# XELAEV_18023090mg (40S ribosomal protein S8) in Xenopus laevis

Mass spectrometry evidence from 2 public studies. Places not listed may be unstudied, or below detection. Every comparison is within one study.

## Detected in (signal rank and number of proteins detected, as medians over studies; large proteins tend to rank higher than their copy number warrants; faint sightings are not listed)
* D11 blastomere — rank 39 of 430 (1 study)
* oocytes — rank 1100 of 5100 (1 study)

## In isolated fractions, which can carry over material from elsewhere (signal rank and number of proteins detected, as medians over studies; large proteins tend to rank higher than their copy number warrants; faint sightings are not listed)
* D11 blastomere, aspirated subcellular portion — rank 24 of 1200 (1 study)